# Pcdh19, Protocadherin-19 in Rattus norvegicus

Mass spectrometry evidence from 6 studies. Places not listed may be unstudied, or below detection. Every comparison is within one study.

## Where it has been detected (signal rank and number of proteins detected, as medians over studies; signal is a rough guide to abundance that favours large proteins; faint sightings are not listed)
• urine | #1200 of 1900 (1 study)
• hippocampus | #3600 of 7300 (2 studies, 3400 to 3900)
• medial amygdala | #3100 of 4500 (1 study)
• frontal cortex | #4500 of 6700 (1 study)

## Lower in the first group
• 1 day of differentiation vs undifferentiated myoblasts — membrane-enriched fraction of rat L6 myoblast cell line differentiated into myotubes — 1.7-fold (n=3)
• 3 days of differentiation vs undifferentiated myoblasts — membrane-enriched fraction of rat L6 myoblast cell line differentiated into myotubes — 1.9-fold (n=3)
• 7-day myotubes vs undifferentiated myoblasts — membrane-enriched fraction of rat L6 myoblast cell line differentiated into myotubes — 2.6-fold (n=3)